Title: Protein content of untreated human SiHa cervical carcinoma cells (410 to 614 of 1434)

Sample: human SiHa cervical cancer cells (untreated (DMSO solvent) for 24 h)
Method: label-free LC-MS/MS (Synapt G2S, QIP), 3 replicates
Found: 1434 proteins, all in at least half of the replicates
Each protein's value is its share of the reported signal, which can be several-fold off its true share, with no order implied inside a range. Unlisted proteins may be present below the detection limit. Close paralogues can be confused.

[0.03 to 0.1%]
Gene,Name
ACADVL,"Very long-chain specific acyl-CoA dehydrogenase, mitochondrial"
ACAT1,"Acetyl-CoA acetyltransferase, mitochondrial"
ACTL6A,Actin-like protein 6A
ACTR3,Actin-related protein 3
ALDH2,"Aldehyde dehydrogenase, mitochondrial"
ANKRD35,Ankyrin repeat domain-containing protein 35
ANXA6,Annexin A6
AP1B1,AP-1 complex subunit beta-1
AP2A1,AP-2 complex subunit alpha-1
ARCN1,Coatomer subunit delta
ARHGEF11,Rho guanine nucleotide exchange factor 11
C1QBP,"Complement component 1 Q subcomponent-binding protein, mitochondrial"
CACNA2D3,Voltage-dependent calcium channel subunit alpha-2/delta-3
CACYBP,Calcyclin-binding protein
CAPRIN1,Caprin-1
CAPZA1,F-actin-capping protein subunit alpha-1
CAPZA2,F-actin-capping protein subunit alpha-2
CAPZB,F-actin-capping protein subunit beta
CASP8AP2,CASP8-associated protein 2
CAST,Calpastatin
CBX3,Chromobox protein homolog 3
CCDC88A,Girdin
CDA,Cytidine deaminase
CLIP1,CAP-Gly domain-containing linker protein 1
COPB1,Coatomer subunit beta
COTL1,Coactosin-like protein
CPNE1,Copine-1
CS,"Citrate synthase, mitochondrial"
CSDE1,Cold shock domain-containing protein E1
CSRP1,Cysteine and glycine-rich protein 1
DARS1,"Aspartate--tRNA ligase, cytoplasmic"
DDB1,DNA damage-binding protein 1
DDT,D-dopachrome decarboxylase
DDX1,ATP-dependent RNA helicase DDX1
DDX19A,ATP-dependent RNA helicase DDX19A
DDX19B,ATP-dependent RNA helicase DDX19B
DDX21,Nucleolar RNA helicase 2
DES,Desmin
DHX15,ATP-dependent RNA helicase DHX15
DYNLL1,"Dynein light chain 1, cytoplasmic"
ECH1,"Delta(3,5)-Delta(2,4)-dienoyl-CoA isomerase, mitochondrial"
ECI1,"Enoyl-CoA delta isomerase 1, mitochondrial"
EFHD2,EF-hand domain-containing protein D2
EHD2,EH domain-containing protein 2
EIF2S1,Eukaryotic translation initiation factor 2 subunit 1
EIF2S3B,Eukaryotic translation initiation factor 2 subunit 3B
EIF3B,Eukaryotic translation initiation factor 3 subunit B
ELAVL1,ELAV-like protein 1
ERH,Enhancer of rudimentary homolog
FERMT2,Fermitin family homolog 2
FKBP3,Peptidyl-prolyl cis-trans isomerase FKBP3
GAPDHS,"Glyceraldehyde-3-phosphate dehydrogenase, testis-specific"
GDI1,Rab GDP dissociation inhibitor alpha
GLUD1,"Glutamate dehydrogenase 1, mitochondrial"
GOT1,"Aspartate aminotransferase, cytoplasmic"
GSPT1,Eukaryotic peptide chain release factor GTP-binding subunit ERF3A
GSTO1,Glutathione S-transferase omega-1
HADHB,"Trifunctional enzyme subunit beta, mitochondrial"
HAUS4,HAUS augmin-like complex subunit 4
HK1,Hexokinase-1
HNRNPAB,Heterogeneous nuclear ribonucleoprotein A/B
HNRNPUL1,Heterogeneous nuclear ribonucleoprotein U-like protein 1
HSP90B2P,Putative endoplasmin-like protein
HYOU1,Hypoxia up-regulated protein 1
IARS1,"Isoleucine--tRNA ligase, cytoplasmic"
IDH2,"Isocitrate dehydrogenase [NADP], mitochondrial"
IDH3A,"Isocitrate dehydrogenase [NAD] subunit alpha, mitochondrial"
IMPDH2,Inosine-5'-monophosphate dehydrogenase 2
IPO5,Importin-5
KIF5B,Kinesin-1 heavy chain
KRT12,"Keratin, type I cytoskeletal 12"
KRT13,"Keratin, type I cytoskeletal 13"
KRT2,"Keratin, type II cytoskeletal 2 epidermal"
KRT20,"Keratin, type I cytoskeletal 20"
KRT23,"Keratin, type I cytoskeletal 23"
KRT3,"Keratin, type II cytoskeletal 3"
KRT5,"Keratin, type II cytoskeletal 5"
KRT71,"Keratin, type II cytoskeletal 71"
KRT73,"Keratin, type II cytoskeletal 73"
KRT74,"Keratin, type II cytoskeletal 74"
KRT76,"Keratin, type II cytoskeletal 2 oral"
KRT77,"Keratin, type II cytoskeletal 1b"
L1TD1,LINE-1 type transposase domain-containing protein 1
LACTB2,Endoribonuclease LACTB2
LAMP2,Lysosome-associated membrane glycoprotein 2
LARS1,"Leucine--tRNA ligase, cytoplasmic"
LCP1,Plastin-2
LIMA1,LIM domain and actin-binding protein 1
LTA4H,Leukotriene A-4 hydrolase
LUC7L3,Luc7-like protein 3
LUZP1,Leucine zipper protein 1
MAT2A,S-adenosylmethionine synthase isoform type-2
MCM5,DNA replication licensing factor MCM5
MIF,Macrophage migration inhibitory factor
MYO1C,Unconventional myosin-Ic
NAP1L1,Nucleosome assembly protein 1-like 1
NARS1,"Asparagine--tRNA ligase, cytoplasmic"
NASP,Nuclear autoantigenic sperm protein
NES,Nestin
NIBAN2,Protein Niban 2
NNMT,Nicotinamide N-methyltransferase
NOP2,28S rRNA (cytosine(4447)-C(5))-methyltransferase
NUDC,Nuclear migration protein nudC
NUTF2,Nuclear transport factor 2
OAT,"Ornithine aminotransferase, mitochondrial"
PAPSS2,Bifunctional 3'-phosphoadenosine 5'-phosphosulfate synthase 2
PC,"Pyruvate carboxylase, mitochondrial"
PCNA,Proliferating cell nuclear antigen
PDCD5,Programmed cell death protein 5
PDCD6,Programmed cell death protein 6
PDLIM1,PDZ and LIM domain protein 1
PFAS,Phosphoribosylformylglycinamidine synthase
PGD,"6-phosphogluconate dehydrogenase, decarboxylating"
PLS1,Plastin-1
POFUT1,GDP-fucose protein O-fucosyltransferase 1
PPIAL4D,Peptidyl-prolyl cis-trans isomerase A-like 4D
PPIAL4F,Peptidyl-prolyl cis-trans isomerase A-like 4F
PPIAL4G,Peptidyl-prolyl cis-trans isomerase A-like 4G
PPP2CA,Serine/threonine-protein phosphatase 2A catalytic subunit alpha isoform
PPP2CB,Serine/threonine-protein phosphatase 2A catalytic subunit beta isoform
PRDX5,"Peroxiredoxin-5, mitochondrial"
PRPF40A,Pre-mRNA-processing factor 40 homolog A
PSAP,Prosaposin
PSMA1,Proteasome subunit alpha type-1
PSMA3,Proteasome subunit alpha type-3
PSMA4,Proteasome subunit alpha type-4
PSMA5,Proteasome subunit alpha type-5
PSMA8,Proteasome subunit alpha-type 8
PSMB3,Proteasome subunit beta type-3
PSMC3,26S proteasome regulatory subunit 6A
PSMC6,26S proteasome regulatory subunit 10B
PSMD12,26S proteasome non-ATPase regulatory subunit 12
PSMD13,26S proteasome non-ATPase regulatory subunit 13
PSMD2,26S proteasome non-ATPase regulatory subunit 2
PSMD3,26S proteasome non-ATPase regulatory subunit 3
PSMD5,26S proteasome non-ATPase regulatory subunit 5
PSMD6,26S proteasome non-ATPase regulatory subunit 6
RAB41,Ras-related protein Rab-41
RAB7A,Ras-related protein Rab-7a
RARS1,"Arginine--tRNA ligase, cytoplasmic"
RBMXL1,"RNA binding motif protein, X-linked-like-1"
RBMXL2,"RNA-binding motif protein, X-linked-like-2"
RNH1,Ribonuclease inhibitor
RNPEP,Aminopeptidase B
RPA1,Replication protein A 70 kDa DNA-binding subunit
RPL11,Large ribosomal subunit protein uL5
RPL15,Large ribosomal subunit protein eL15
RPL17,Large ribosomal subunit protein uL22
RPL21,Large ribosomal subunit protein eL21
RPL22,Large ribosomal subunit protein eL22
RPL24,Large ribosomal subunit protein eL24
RPL27,Large ribosomal subunit protein eL27
RPL32,Large ribosomal subunit protein eL32
RPL38,Large ribosomal subunit protein eL38
RPL8,Large ribosomal subunit protein uL2
RPL9,Large ribosomal subunit protein uL6
RPLP1,Large ribosomal subunit protein P1
RPLP2,Large ribosomal subunit protein P2
RPS10,Small ribosomal subunit protein eS10
RPS14,Small ribosomal subunit protein uS11
RPS19,Small ribosomal subunit protein eS19
RPS24,Small ribosomal subunit protein eS24
RPS26,Small ribosomal subunit protein eS26
RPS27,Small ribosomal subunit protein eS27
RPS27L,Ribosomal protein eS27-like
RPS7,Small ribosomal subunit protein eS7
S100A6,Protein S100-A6
SAR1A,Small COPII coat GTPase SAR1A
SDHA,"Succinate dehydrogenase [ubiquinone] flavoprotein subunit, mitochondrial"
SEPTIN9,Septin-9
SERPINB6,Serpin B6
SHMT2,"Serine hydroxymethyltransferase, mitochondrial"
SLC25A6,ADP/ATP translocase 3
SMC1A,Structural maintenance of chromosomes protein 1A
SNRPD2,Small nuclear ribonucleoprotein Sm D2
SNRPE,Small nuclear ribonucleoprotein E
SOD2,"Superoxide dismutase [Mn], mitochondrial"
SPR,Sepiapterin reductase
SRI,Sorcin
SRSF1,Serine/arginine-rich splicing factor 1
SRSF3,Serine/arginine-rich splicing factor 3
SRSF6,Serine/arginine-rich splicing factor 6
SRSF7,Serine/arginine-rich splicing factor 7
SSB,Lupus La protein
ST13P5,Putative protein FAM10A5
STAT3,Signal transducer and activator of transcription 3
STK24,Serine/threonine-protein kinase 24
STK26,Serine/threonine-protein kinase 26
STMN1,Stathmin
TAF15,TATA-binding protein-associated factor 2N
TBCA,Tubulin-specific chaperone A
TLE3,Transducin-like enhancer protein 3
TOP2B,DNA topoisomerase 2-beta
TPM1,Tropomyosin alpha-1 chain
TRIM29,Tripartite motif-containing protein 29
TXNDC17,Thioredoxin domain-containing protein 17
TXNDC5,Thioredoxin domain-containing protein 5
UBA2,SUMO-activating enzyme subunit 2
UBQLN1,Ubiquilin-1
UPF1,Regulator of nonsense transcripts 1
UQCRC2,"Cytochrome b-c1 complex subunit 2, mitochondrial"
VPS26A,Vacuolar protein sorting-associated protein 26A
WARS1,"Tryptophan--tRNA ligase, cytoplasmic"
WDR1,WD repeat-containing protein 1
XPO1,Exportin-1